Title: BRMS1L – Breast cancer metastasis-suppressor 1-like protein in Gallus gallus

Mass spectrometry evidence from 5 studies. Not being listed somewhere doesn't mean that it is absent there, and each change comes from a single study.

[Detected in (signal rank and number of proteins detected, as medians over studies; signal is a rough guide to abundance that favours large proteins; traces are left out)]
• chondrogenic micromass culture; #2700 of 5900 (1 study)
• midbrain; #3100 of 5800 (1 study)
• bursa of Fabricius (Gallus gallus with Reticuloendotheliosis virus); #3100 of 5600 (1 study)
• DT40 cells; #3300 of 6100 (1 study)

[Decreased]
• day 15 vs day 1 of chondrogenic culture [chondrogenic micromass cultures from chicken embryonic limb bud chondroprogenitor cells]: 1.6x (n=3)

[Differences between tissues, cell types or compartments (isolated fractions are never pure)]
• migrasomes (collagen) vs cell body [Gallus gallus embryo cells]: 2.1x lower (n=3)
• migrasomes (trypsin) vs cell body [Gallus gallus embryo cells]: 1.9x lower (n=2)